**DOPA**

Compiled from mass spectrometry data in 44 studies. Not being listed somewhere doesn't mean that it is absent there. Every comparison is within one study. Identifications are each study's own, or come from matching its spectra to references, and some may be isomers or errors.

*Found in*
blood serum (Homo sapiens)  3 studies
blood plasma (Homo sapiens)  3 studies
blood serum (Mus musculus)  3 studies
feces (microbial community with Homo sapiens)  3 studies
urine (Homo sapiens)  2 studies
feces (Homo sapiens)  2 studies
feces (Mus musculus)  2 studies
edible part (Beta vulgaris)  1 study
blood serum (Bos taurus)  1 study
L1 larva (Caenorhabditis elegans)  1 study
feces (Canis lupus familiaris)  1 study
cultured cells (Eggerthella lenta)  1 study
cultured cells (Fusobacterium nucleatum)  1 study
larva (Galleria mellonella)  1 study
blood (Homo sapiens)  1 study
left ventricle (Homo sapiens)  1 study
tear fluid (Homo sapiens)  1 study
A549 cells (Homo sapiens)  1 study
MDA-MB-231 cells (Homo sapiens)  1 study
PC-3 cells (Homo sapiens)  1 study
pupa (Megachile rotundata)  1 study
feces (Mus musculus with Bacteroides acidifaciens)  1 study
feces (Mus musculus with Clostridia)  1 study
feces (Mus musculus with Escherichia coli)  1 study
hypothalamus (Mus musculus)  1 study
nucleus accumbens (Mus musculus)  1 study
blood plasma (Mus musculus)  1 study
retina (Mus musculus)  1 study
retinal pigment epithelium (Mus musculus)  1 study
lung (Mus musculus)  1 study
skeletal muscle (tibialis anterior) (Mus musculus)  1 study
skeletal muscle (upper arm) (Mus musculus)  1 study
brain (Mus musculus)  1 study
edible part (Musa acuminata)  1 study
blood serum (Oncorhynchus mykiss)  1 study
blood serum (Rattus norvegicus)  1 study
cerebral cortex (Rattus norvegicus)  1 study
edible part (Solanum tuberosum)  1 study
edible part (Spinacia oleracea)  1 study
flag leaf (Triticum aestivum)  1 study
cultured cells (Veillonella parvula)  1 study
tadpole (Xenopus tropicalis)  1 study
tail (Xenopus tropicalis)  1 study
whole tadpole (Xenopus tropicalis)  1 study
small intestine contents (microbial community with Mus musculus)  1 study
cecal contents (microbial community with Mus musculus)  1 study

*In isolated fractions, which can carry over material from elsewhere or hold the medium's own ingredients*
HT-29 cells, culture medium (Homo sapiens)  1 study
HEC-1-A cells, culture medium (Streptococcus pyogenes with Homo sapiens)  1 study
cultured cells, culture medium (Veillonella parvula)  1 study
reactor water, culture medium (microbial community)  1 study

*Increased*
cecal contents of specific-pathogen-free female BALB/c mice | fiber-rich diet vs fiber-free diet | quantified only in Fiber-rich (n=4)
cecal contents of germ-free BALB/c mice | fiber-rich vs fiber-free diet, both germ-free | 22-fold (n=4)
feces of germ-free C57BL/6 mice | Escherichia coli colonization vs germ-free | 4.9-fold (n=3)
flag leaves of bread wheat cultivar Sonalika | high temperature vs control temperature, 7 days | 2-fold (n=6)
whole pupae of the alfalfa leafcutting bee Megachile rotundata | melanized pupae vs red-eye pupae | 3.6-fold (n=20)

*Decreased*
cecal contents of BALB/c mice colonized with a 14-member synthetic human gut microbiota vs cecal contents of germ-free BALB/c mice | 14SM colonization vs germ-free, both on fiber-rich diet | 15-fold (n=4)
brain cortex of rats | post-stroke depression model vs sham operation | 1.6-fold (n=6)
anaerobic liquid cultures of Eggerthella lenta (cells and medium) | 48 h vs 6 h of growth in Mega-R medium | 2.5-fold (n=3)
urine of patients with lung cancer | last week before death vs more than 12 weeks before death | 2.5-fold (n=25)
whole stage 41 Xenopus tropicalis tadpoles | human IMPDH2 S160del overexpression vs uninjected | 1.5-fold (n=5)
whole stage 41 Xenopus tropicalis tadpoles | human IMPDH2 S160del vs wild-type human IMPDH2 overexpression | 1.5-fold (n=5)